**C3H1-type domain-containing protein (TCDM_01153), Trypanosoma cruzi**

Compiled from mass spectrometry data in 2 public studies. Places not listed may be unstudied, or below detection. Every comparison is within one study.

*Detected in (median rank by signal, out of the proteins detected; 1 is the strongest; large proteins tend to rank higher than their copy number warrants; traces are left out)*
• cultured cells (Trypanosoma cruzi with Rattus norvegicus)  no. 1500 of 3100 (1 study)
• cultured cells  no. 2000 of 3400 (2 studies, 1900 to 2000)

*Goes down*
• metacyclic trypomastigotes vs epimastigotes, in Trypanosoma cruzi Sylvio X10 metacyclic trypomastigotes purified from culture vs Trypanosoma cruzi Sylvio X10 epimastigotes from axenic culture: 5.9-fold (n=4)